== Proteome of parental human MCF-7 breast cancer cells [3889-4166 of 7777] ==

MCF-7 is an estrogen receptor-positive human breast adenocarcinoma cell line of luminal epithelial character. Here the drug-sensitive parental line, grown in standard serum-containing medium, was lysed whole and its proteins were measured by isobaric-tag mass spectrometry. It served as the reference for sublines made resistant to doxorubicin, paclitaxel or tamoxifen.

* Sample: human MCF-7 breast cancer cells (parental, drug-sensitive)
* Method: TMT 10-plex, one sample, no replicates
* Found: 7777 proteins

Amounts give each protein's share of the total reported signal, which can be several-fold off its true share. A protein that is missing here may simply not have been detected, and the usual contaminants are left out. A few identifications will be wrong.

3889. NCOA3 Nuclear receptor coactivator 3 [Q9Y6Q9]: 41 ppm
3890. TANC1 Protein TANC1 [Q9C0D5]: 41 ppm
3891. GTF2E2 Transcription initiation factor IIE subunit beta [P29084]: 41 ppm
3892. VPS50 Syndetin [Q96JG6]: 41 ppm
3893. RER1 Protein RER1 [O15258]: 41 ppm
3894. OTULIN Ubiquitin thioesterase otulin [Q96BN8]: 41 ppm
3895. P4HTM Transmembrane prolyl 4-hydroxylase [Q9NXG6]: 41 ppm
3896. TLN2 Talin-2 [Q9Y4G6]: 41 ppm
3897. SRC Proto-oncogene tyrosine-protein kinase Src [P12931]: 41 ppm
3898. GPATCH1 G patch domain-containing protein 1 [Q9BRR8]: 41 ppm
3899. SEPHS1 Selenide, water dikinase 1 [P49903]: 41 ppm
3900. BAIAP2L1 BAR/IMD domain-containing adapter protein 2-like 1 [Q9UHR4]: 40 ppm
3901. TPRN Taperin [Q4KMQ1]: 40 ppm
3902. RPL26L1 Ribosomal protein uL24-like [Q9UNX3]: 40 ppm
3903. ZBTB7B Zinc finger and BTB domain-containing protein 7B [O15156]: 40 ppm
3904. DUS2 tRNA-dihydrouridine(20) synthase [NAD(P)+]-like [Q9NX74]: 40 ppm
3905. SHOC2 Leucine-rich repeat protein SHOC-2 [Q9UQ13]: 40 ppm
3906. MED22 Mediator complex subunit 22 [E7EN96]: 40 ppm
3907. CHMP6 Charged multivesicular body protein 6 [Q96FZ7]: 40 ppm
3908. SFXN3 Sidoreflexin [A0A1P0AYU5]: 40 ppm
3909. REEP4 Receptor expression-enhancing protein 4 [Q9H6H4]: 40 ppm
3910. KYAT3 Kynurenine--oxoglutarate transaminase 3 [Q6YP21]: 40 ppm
3911. DPY19L1 Probable C-mannosyltransferase DPY19L1 [A0A1B0GW05]: 40 ppm
3912. MAP4K5 Mitogen-activated protein kinase kinase kinase kinase 5 [Q9Y4K4]: 40 ppm
3913. RNASEH2B Ribonuclease H2 subunit B [A0A2R8Y761]: 40 ppm
3914. MRPS18B Small ribosomal subunit protein mS40 [Q9Y676]: 40 ppm
3915. PTBP3 Polypyrimidine tract-binding protein 3 [O95758]: 40 ppm
3916. ATRN Attractin [O75882]: 40 ppm
3917. CLP1 Polyribonucleotide 5'-hydroxyl-kinase Clp1 [Q92989]: 40 ppm
3918. DPP9 Dipeptidyl peptidase 9 [Q86TI2]: 40 ppm
3919. PYCARD Apoptosis-associated speck-like protein containing a CARD [Q9ULZ3]: 40 ppm
3920. USE1 Vesicle transport protein USE1 [Q9NZ43]: 40 ppm
3921. IMP3 U3 small nucleolar ribonucleoprotein protein IMP3 [Q9NV31]: 40 ppm
3922. RALGAPB Ral GTPase-activating protein subunit beta [Q86X10]: 40 ppm
3923. PTGES Prostaglandin E synthase [O14684]: 40 ppm
3924. CIC Protein capicua homolog [Q96RK0]: 40 ppm
3925. SNX4 Sorting nexin-4 [O95219]: 40 ppm
3926. NSMCE4A Non-structural maintenance of chromosomes element 4 homolog A [Q9NXX6]: 40 ppm
3927. ZNF451 E3 SUMO-protein ligase ZNF451 [E9PH99]: 40 ppm
3928. RANBP3 Ran-binding protein 3 [B7Z7F3]: 40 ppm
3929. PATZ1 POZ-, AT hook-, and zinc finger-containing protein 1 [Q9HBE1]: 40 ppm
3930. SREK1IP1 Protein SREK1IP1 [Q8N9Q2]: 40 ppm
3931. PRELID1 PRELI domain-containing protein 1, mitochondrial [Q9Y255]: 40 ppm
3932. TOMM6 Mitochondrial import receptor subunit TOM6 homolog [Q96B49]: 40 ppm
3933. COPZ1 Coatomer subunit zeta-1 [P61923]: 40 ppm
3934. LSM8 U6 snRNA-associated Sm-like protein LSm8 [O95777]: 40 ppm
3935. DPAGT1 UDP-N-acetylglucosamine--dolichyl-phosphate N-acetylglucosaminephosphotransferase [Q9H3H5]: 40 ppm
3936. WDR26 WD repeat-containing protein 26 [A0A499FIZ0]: 40 ppm
3937. PARS2 Probable proline--tRNA ligase, mitochondrial [Q7L3T8]: 40 ppm
3938. CCDC59 Thyroid transcription factor 1-associated protein 26 [Q9P031]: 40 ppm
3939. HOMER3 Homer protein homolog 3 [Q9NSC5]: 40 ppm
3940. RAB43 Ras-related protein Rab-43 [Q86YS6]: 39 ppm
3941. MAPKAPK3 MAP kinase-activated protein kinase 3 [Q16644]: 39 ppm
3942. MTERF4 Transcription termination factor 4, mitochondrial [Q7Z6M4]: 39 ppm
3943. CHMP2A Charged multivesicular body protein 2a [O43633]: 39 ppm
3944. FOCAD Focadhesin [Q5VW36]: 39 ppm
3945. DIP2A Disco-interacting protein 2 homolog A [Q14689]: 39 ppm
3946. MARVELD2 MARVEL domain-containing protein 2 [Q8N4S9]: 39 ppm
3947. TAF6L TAF6-like RNA polymerase II p300/CBP-associated factor-associated factor 65 kDa subunit 6L [Q9Y6J9]: 39 ppm
3948. BAG1 BAG family molecular chaperone regulator 1 [Q99933]: 39 ppm
3949. VPS8 Vacuolar protein sorting-associated protein 8 homolog [Q8N3P4]: 39 ppm
3950. POGLUT3 Protein O-glucosyltransferase 3 [Q7Z4H8]: 39 ppm
3951. MFSD10 Major facilitator superfamily domain-containing protein 10 [Q14728]: 39 ppm
3952. SHC1 SHC-transforming protein 1 [P29353]: 39 ppm
3953. ABCB10 ATP-binding cassette sub-family B member 10, mitochondrial [Q9NRK6]: 39 ppm
3954. MROH1 Maestro heat-like repeat-containing protein family member 1 [E9PHY8]: 39 ppm
3955. RAB30 Ras-related protein Rab-30 [Q15771]: 39 ppm
3956. RHBDF2 Inactive rhomboid protein 2 [Q6PJF5]: 39 ppm
3957. SMTN Smoothelin [A0A087X1R1]: 39 ppm
3958. MGMT 6-O-methylguanine-DNA methyltransferase [B4DEE8]: 39 ppm
3959. PCIF1 mRNA (2'-O-methyladenosine-N(6)-)-methyltransferase [Q9H4Z3]: 39 ppm
3960. QKI KH domain-containing RNA-binding protein QKI [Q96PU8]: 39 ppm
3961. CPPED1 Serine/threonine-protein phosphatase CPPED1 [Q9BRF8]: 39 ppm
3962. MAEA E3 ubiquitin-protein transferase MAEA [Q7L5Y9]: 39 ppm
3963. COQ7 5-demethoxyubiquinone hydroxylase, mitochondrial [H3BP28]: 39 ppm
3964. SH3KBP1 SH3 domain-containing kinase-binding protein 1 [Q96B97]: 39 ppm
3965. MRPL32 Large ribosomal subunit protein bL32m [Q9BYC8]: 39 ppm
3966. RING1 E3 ubiquitin-protein ligase RING1 [Q06587]: 39 ppm
3967. A0A0B4J2A0 FGGY_N domain-containing protein: 39 ppm
3968. WDR4 tRNA (guanine-N(7)-)-methyltransferase non-catalytic subunit WDR4 [P57081]: 39 ppm
3969. PREPL Prolyl endopeptidase-like [Q4J6C6]: 39 ppm
3970. SREBF1 Sterol regulatory element-binding protein 1 [P36956]: 39 ppm
3971. DUS3L tRNA-dihydrouridine(47) synthase [NAD(P)(+)]-like [Q96G46]: 39 ppm
3972. TOM1L2 TOM1-like protein 2 [Q6ZVM7]: 39 ppm
3973. MORC3 MORC family CW-type zinc finger protein 3 [Q14149]: 39 ppm
3974. TLE1 Transducin-like enhancer protein 1 [Q04724]: 39 ppm
3975. WASH2P WAS protein family homolog 2 [Q6VEQ5]: 39 ppm
3976. SEC14L1 SEC14-like protein 1 [Q92503]: 39 ppm
3977. MTAP S-methyl-5'-thioadenosine phosphorylase [Q13126]: 39 ppm
3978. UBE2S Ubiquitin-conjugating enzyme E2 S [Q16763]: 39 ppm
3979. IVNS1ABP Influenza virus NS1A-binding protein [Q9Y6Y0]: 39 ppm
3980. FBXO28 F-box only protein 28 [Q9NVF7]: 39 ppm
3981. HSPE1-MOB4 10 kDa heat shock protein, mitochondrial [S4R3N1]: 39 ppm
3982. POLR1C DNA-directed RNA polymerases I and III subunit RPAC1 [O15160]: 39 ppm
3983. PYCR3 Pyrroline-5-carboxylate reductase 3 [Q53H96]: 39 ppm
3984. ARHGEF7 Rho guanine nucleotide exchange factor 7 [Q14155]: 39 ppm
3985. WIPI2 WD repeat domain phosphoinositide-interacting protein 2 [Q9Y4P8]: 39 ppm
3986. ADGRE5 Adhesion G protein-coupled receptor E5 [P48960]: 39 ppm
3987. MOSPD2 Motile sperm domain-containing protein 2 [Q8NHP6]: 39 ppm
3988. FTL Ferritin light chain [P02792]: 39 ppm
3989. PXMP2 Peroxisomal membrane protein 2 [F5H4N4]: 39 ppm
3990. ZFC3H1 Zinc finger C3H1 domain-containing protein [O60293]: 39 ppm
3991. SLC25A46 Mitochondrial outer membrane protein SLC25A46 [Q96AG3]: 39 ppm
3992. MCRS1 Microspherule protein 1 [Q96EZ8]: 38 ppm
3993. LPCAT3 Lysophospholipid acyltransferase 5 [Q6P1A2]: 38 ppm
3994. UXS1 UDP-glucuronic acid decarboxylase 1 [Q8NBZ7]: 38 ppm
3995. IRF3 Interferon regulatory factor 3 [Q14653]: 38 ppm
3996. SMAD5 Mothers against decapentaplegic homolog 5 [Q99717]: 38 ppm
3997. RET Proto-oncogene tyrosine-protein kinase receptor Ret [P07949]: 38 ppm
3998. TOMM5 Mitochondrial import receptor subunit TOM5 homolog [F8W8Z9]: 38 ppm
3999. NDRG3 N-myc downstream-regulated gene 3 protein [Q5TH30]: 38 ppm
4000. VAMP8 Vesicle-associated membrane protein 8 [Q9BV40]: 38 ppm
4001. CLIC3 Chloride intracellular channel protein 3 [O95833]: 38 ppm
4002. FBP2 Fructose-1,6-bisphosphatase isozyme 2 [O00757]: 38 ppm
4003. TRAPPC13 Trafficking protein particle complex subunit 13 [A5PLN9]: 38 ppm
4004. TBC1D10B TBC1 domain family member 10B [Q4KMP7]: 38 ppm
4005. ZC3H7B Zinc finger CCCH domain-containing protein 7B [Q9UGR2]: 38 ppm
4006. AAMP Angio-associated migratory cell protein [C9JG97]: 38 ppm
4007. TFB1M Dimethyladenosine transferase 1, mitochondrial [Q8WVM0]: 38 ppm
4008. SELENOH Selenoprotein H [Q8IZQ5]: 38 ppm
4009. LIMS1 LIM and senescent cell antigen-like-containing domain protein 1 [P48059]: 38 ppm
4010. ERCC6L DNA excision repair protein ERCC-6-like [B5MDQ0]: 38 ppm
4011. RANBP9 Ran-binding protein 9 [Q96S59]: 38 ppm
4012. RAB8B Ras-related protein Rab-8B [H0YNE9]: 38 ppm
4013. BOLA1 BolA-like protein 1 [Q9Y3E2]: 38 ppm
4014. LSM7 U6 snRNA-associated Sm-like protein LSm7 [Q9UK45]: 38 ppm
4015. RAD23A UV excision repair protein RAD23 homolog A [P54725]: 38 ppm
4016. DHRS13 Dehydrogenase/reductase SDR family member 13 [Q6UX07]: 38 ppm
4017. ANKRD28 Serine/threonine-protein phosphatase 6 regulatory ankyrin repeat subunit A [O15084]: 38 ppm
4018. CEP55 Centrosomal protein of 55 kDa [Q53EZ4]: 38 ppm
4019. TOP3A DNA topoisomerase 3-alpha [Q13472]: 38 ppm
4020. CDKN2AIP CDKN2A-interacting protein [Q9NXV6]: 38 ppm
4021. NEU1 Sialidase-1 [Q99519]: 38 ppm
4022. MRPL35 Large ribosomal subunit protein bL35m [Q9NZE8]: 38 ppm
4023. EMC6 ER membrane protein complex subunit 6 [Q9BV81]: 38 ppm
4024. EDC3 Enhancer of mRNA-decapping protein 3 [Q96F86]: 38 ppm
4025. POC1B-GALNT4 Polypeptide N-acetylgalactosaminyltransferase [F8VUJ3]: 38 ppm
4026. MED15 Mediator of RNA polymerase II transcription subunit 15 [Q96RN5]: 38 ppm
4027. INPP5A Inositol-polyphosphate 5-phosphatase [Q5T1B5]: 38 ppm
4028. MICALL2 MICAL-like protein 2 [Q8IY33]: 38 ppm
4029. LRRFIP2 Leucine-rich repeat flightless-interacting protein 2 [Q9Y608]: 38 ppm
4030. RPS6KA5 Ribosomal protein S6 kinase alpha-5 [O75582]: 38 ppm
4031. NEURL4 Neuralized-like protein 4 [Q96JN8]: 38 ppm
4032. ARL6IP4 ADP-ribosylation factor-like protein 6-interacting protein 4 [Q66PJ3]: 38 ppm
4033. UBE2G2 Ubiquitin-conjugating enzyme E2 G2 [P60604]: 38 ppm
4034. SRGAP1 SLIT-ROBO Rho GTPase-activating protein 1 [Q7Z6B7]: 38 ppm
4035. ZNRD2 Protein ZNRD2 [O60232]: 38 ppm
4036. ALDH1L2 10-formyltetrahydrofolate dehydrogenase [A0A494C1M4]: 38 ppm
4037. UFM1 Ubiquitin-fold modifier 1 [P61960]: 38 ppm
4038. CRAT Carnitine O-acetyltransferase [P43155]: 38 ppm
4039. JMY Junction-mediating and -regulatory protein [Q8N9B5]: 38 ppm
4040. VEZF1 Vascular endothelial zinc finger 1 [J3QSH4]: 37 ppm
4041. CACTIN Splicing factor Cactin [Q8WUQ7]: 37 ppm
4042. ZNF185 Zinc finger protein 185 [O15231]: 37 ppm
4043. BRPF3 Bromodomain and PHD finger-containing protein 3 [Q9ULD4]: 37 ppm
4044. TMA7 Translation machinery-associated protein 7 [Q9Y2S6]: 37 ppm
4045. PPP2R5C Serine/threonine-protein phosphatase 2A 56 kDa regulatory subunit gamma isoform [Q13362]: 37 ppm
4046. NEPRO Nucleolus and neural progenitor protein [Q6NW34]: 37 ppm
4047. TRMT2A tRNA (uracil-5-)-methyltransferase homolog A [Q8IZ69]: 37 ppm
4048. DNM1 Dynamin-1 [Q05193]: 37 ppm
4049. CLCN7 H(+)/Cl(-) exchange transporter 7 [P51798]: 37 ppm
4050. RAB33B Ras-related protein Rab-33B [A0A494C0Z5]: 37 ppm
4051. EXOSC4 Exosome complex component RRP41 [Q9NPD3]: 37 ppm
4052. UBE2J1 Ubiquitin-conjugating enzyme E2 J1 [Q9Y385]: 37 ppm
4053. IRF9 Interferon regulatory factor 9 [Q00978]: 37 ppm
4054. GPRC5A Retinoic acid-induced protein 3 [Q8NFJ5]: 37 ppm
4055. GPATCH3 G patch domain-containing protein 3 [Q96I76]: 37 ppm
4056. DIS3L2 DIS3-like exonuclease 2 [Q8IYB7]: 37 ppm
4057. BLM DNA helicase [A0A7P0TBM9]: 37 ppm
4058. CLNS1A Chloride channel, nucleotide sensitive 1A [E9PMI6]: 37 ppm
4059. CSNK1G1 Non-specific serine/threonine protein kinase [A0A0U1RQY7]: 37 ppm
4060. ATF2 Cyclic AMP-dependent transcription factor ATF-2 [B8ZZU6]: 37 ppm
4061. NEDD4L E3 ubiquitin-protein ligase [A0A6Q8PFI7]: 37 ppm
4062. TCIRG1 V-type proton ATPase 116 kDa subunit a 3 [Q13488]: 37 ppm
4063. DYRK1A Dual-specificity kinase [A0A2R8Y6L5]: 37 ppm
4064. SLC4A7 Sodium bicarbonate cotransporter 3 [Q9Y6M7]: 37 ppm
4065. DAXX Death domain-associated protein 6 [Q9UER7]: 37 ppm
4066. ZNF24 Zinc finger protein 24 [P17028]: 37 ppm
4067. VPS33A Vacuolar protein sorting-associated protein 33A [Q96AX1]: 37 ppm
4068. AHDC1 Transcription factor Gibbin [Q5TGY3]: 37 ppm
4069. RB1CC1 RB1-inducible coiled-coil protein 1 [Q8TDY2]: 37 ppm
4070. TRIO Triple functional domain protein [O75962]: 37 ppm
4071. APTX Aprataxin [Q7Z2E3]: 37 ppm
4072. MADD MAP kinase-activating death domain protein [Q8WXG6]: 37 ppm
4073. SMIM12 Small integral membrane protein 12 [Q96EX1]: 37 ppm
4074. CASP8 Caspase-8 [Q14790]: 37 ppm
4075. COASY Bifunctional coenzyme A synthase [Q13057]: 37 ppm
4076. UNC119B Protein unc-119 homolog B [A6NIH7]: 37 ppm
4077. YAP1 Transcriptional coactivator YAP1 [P46937]: 37 ppm
4078. GDE1 Glycerophosphodiester phosphodiesterase 1 [Q9NZC3]: 37 ppm
4079. C3orf38 Uncharacterized protein C3orf38 [Q5JPI3]: 37 ppm
4080. CDK5RAP1 Mitochondrial tRNA methylthiotransferase CDK5RAP1 [Q96SZ6]: 37 ppm
4081. SLC38A10 Solute carrier family 38 member 10 [Q9HBR0]: 37 ppm
4082. PAFAH1B2 Platelet-activating factor acetylhydrolase IB subunit alpha2 [P68402]: 37 ppm
4083. MIS18BP1 Mis18-binding protein 1 [Q6P0N0]: 37 ppm
4084. ZNF724 Zinc finger protein 724 [A8MTY0]: 37 ppm
4085. APOO MICOS complex subunit MIC26 [Q9BUR5]: 37 ppm
4086. ARMH3 Armadillo-like helical domain-containing protein 3 [Q5T2E6]: 37 ppm
4087. MICAL3 [F-actin]-monooxygenase MICAL3 [Q7RTP6]: 37 ppm
4088. FAM98C Protein FAM98C [Q17RN3]: 37 ppm
4089. STRIP1 Striatin-interacting protein 1 [Q5VSL9]: 37 ppm
4090. RRAS Ras-related protein R-Ras [P10301]: 37 ppm
4091. RGPD5 RANBP2-like and GRIP domain-containing protein 5/6 [Q99666]: 37 ppm
4092. SPG21 Maspardin [Q9NZD8]: 37 ppm
4093. PHF20L1 PHD finger protein 20-like protein 1 [A0A0A0MQS0]: 37 ppm
4094. SH3BP1 SH3 domain-binding protein 1 [Q9Y3L3]: 37 ppm
4095. SH3GLB1 Endophilin-B1 [Q9Y371]: 36 ppm
4096. NUDT12 NAD-capped RNA hydrolase NUDT12 [Q9BQG2]: 36 ppm
4097. QRICH1 Transcriptional regulator QRICH1 [Q2TAL8]: 36 ppm
4098. ZPR1 Zinc finger protein ZPR1 [H7C0E5]: 36 ppm
4099. IDUA Alpha-L-iduronidase [P35475]: 36 ppm
4100. XPNPEP3 Xaa-Pro aminopeptidase 3 [Q9NQH7]: 36 ppm
4101. CDC42BPA Serine/threonine-protein kinase MRCK alpha [Q5VT25]: 36 ppm
4102. SNAP29 Synaptosomal-associated protein 29 [O95721]: 36 ppm
4103. ATPAF1 ATP synthase mitochondrial F1 complex assembly factor 1 [I3L448]: 36 ppm
4104. ABHD14B Putative protein-lysine deacylase ABHD14B [Q96IU4]: 36 ppm
4105. BID BH3-interacting domain death agonist [P55957]: 36 ppm
4106. NOPCHAP1 NOP protein chaperone 1 [Q8N5I9]: 36 ppm
4107. POLR1D DNA-directed RNA polymerases I and III subunit RPAC2 [P0DPB6]: 36 ppm
4108. SLC9A7 Sodium/hydrogen exchanger [A0A087WXD1]: 36 ppm
4109. ZNF609 Zinc finger protein 609 [O15014]: 36 ppm
4110. USP19 Ubiquitin carboxyl-terminal hydrolase 19 [O94966]: 36 ppm
4111. PRR12 Proline-rich protein 12 [Q9ULL5]: 36 ppm
4112. SNX14 Sorting nexin-14 [A0A804HJT4]: 36 ppm
4113. CERS6 Ceramide synthase 6 [Q6ZMG9]: 36 ppm
4114. PHKB Phosphorylase b kinase regulatory subunit beta [Q93100]: 36 ppm
4115. ANKRD52 Serine/threonine-protein phosphatase 6 regulatory ankyrin repeat subunit C [Q8NB46]: 36 ppm
4116. CASZ1 Zinc finger protein castor homolog 1 [Q86V15]: 36 ppm
4117. OXR1 Oxidation resistance protein 1 [Q8N573]: 36 ppm
4118. KRIT1 Krev interaction trapped protein 1 [O00522]: 36 ppm
4119. CTDP1 RNA polymerase II subunit A C-terminal domain phosphatase [Q9Y5B0]: 36 ppm
4120. YJU2 Splicing factor YJU2 [Q9BW85]: 36 ppm
4121. ATOX1 Copper transport protein ATOX1 [E5RGN3]: 36 ppm
4122. KIAA1191 Putative monooxygenase p33MONOX [Q96A73]: 36 ppm
4123. HAUS4 HAUS augmin-like complex subunit 4 [Q9H6D7]: 36 ppm
4124. WDR59 GATOR2 complex protein WDR59 [Q6PJI9]: 36 ppm
4125. ABCC4 ATP-binding cassette sub-family C member 4 [O15439]: 36 ppm
4126. THYN1 Thymocyte nuclear protein 1 [Q9P016]: 36 ppm
4127. PRPF39 Pre-mRNA-processing factor 39 [Q86UA1]: 36 ppm
4128. GIT1 ARF GTPase-activating protein GIT1 [Q9Y2X7]: 36 ppm
4129. ATG2B Autophagy-related protein 2 homolog B [Q96BY7]: 36 ppm
4130. DCUN1D5 DCN1-like protein 5 [Q9BTE7]: 36 ppm
4131. ERBB3 Receptor tyrosine-protein kinase erbB-3 [P21860]: 36 ppm
4132. PLCH1 Phosphoinositide phospholipase C [A0A2U3TZV8]: 36 ppm
4133. ZBTB10 Zinc finger and BTB domain-containing protein 10 [Q96DT7]: 36 ppm
4134. EIF2AK3 Eukaryotic translation initiation factor 2-alpha kinase 3 [Q9NZJ5]: 36 ppm
4135. SLC9A1 Sodium/hydrogen exchanger 1 [P19634]: 36 ppm
4136. CASKIN2 Caskin-2 [Q8WXE0]: 36 ppm
4137. OPA3 Optic atrophy 3 protein [B4DK77]: 36 ppm
4138. ACP6 Lysophosphatidic acid phosphatase type 6 [Q9NPH0]: 36 ppm
4139. BRF1 Transcription factor IIIB 90 kDa subunit [Q92994]: 36 ppm
4140. ELMO3 Engulfment and cell motility protein 3 [F8W9E7]: 36 ppm
4141. SLC19A1 Reduced folate transporter [P41440]: 36 ppm
4142. TAF12 Transcription initiation factor TFIID subunit 12 [Q16514]: 36 ppm
4143. CCDC127 Coiled-coil domain-containing protein 127 [Q96BQ5]: 36 ppm
4144. COMTD1 Catechol O-methyltransferase domain-containing protein 1 [Q86VU5]: 36 ppm
4145. SDF2 Stromal cell-derived factor 2 [Q99470]: 36 ppm
4146. OASL 2'-5'-oligoadenylate synthase-like protein [Q15646]: 36 ppm
4147. MYO9B Unconventional myosin-IXb [M0R0P8]: 36 ppm
4148. DYNLRB1 Dynein light chain roadblock-type 1 [B1AKR6]: 36 ppm
4149. TRMU Mitochondrial tRNA-specific 2-thiouridylase 1 [O75648]: 36 ppm
4150. RBM7 RNA binding motif protein 7, isoform CRA_c [J3KPD3]: 36 ppm
4151. PPP6R1 Serine/threonine-protein phosphatase 6 regulatory subunit 1 [Q9UPN7]: 36 ppm
4152. KDSR 3-ketodihydrosphingosine reductase [K7ERC8]: 35 ppm
4153. OSTC Oligosaccharyltransferase complex subunit OSTC [Q9NRP0]: 35 ppm
4154. MRPS14 Small ribosomal subunit protein uS14m [O60783]: 35 ppm
4155. NNMT Nicotinamide N-methyltransferase [P40261]: 35 ppm
4156. APLP2 Amyloid beta precursor like protein 2 [Q06481]: 35 ppm
4157. EPS8 Epidermal growth factor receptor kinase substrate 8 [Q12929]: 35 ppm
4158. NUDT8 Mitochondrial coenzyme A diphosphatase NUDT8 [Q8WV74]: 35 ppm
4159. APPL1 DCC-interacting protein 13-alpha [Q9UKG1]: 35 ppm
4160. RHPN2 Rhophilin-2 [Q8IUC4]: 35 ppm
4161. TRAPPC10 Trafficking protein particle complex subunit 10 [P48553]: 35 ppm
4162. RIC8A Chaperone Ric-8A [Q9NPQ8]: 35 ppm
4163. EGLN1 Egl nine homolog 1 [Q9GZT9]: 35 ppm
4164. CAPN7 Calpain-7 [Q9Y6W3]: 35 ppm
4165. METTL8 Methyltransferase-like protein [E7ETE0]: 35 ppm
4166. UBE2C Ubiquitin-conjugating enzyme E2 C [O00762]: 35 ppm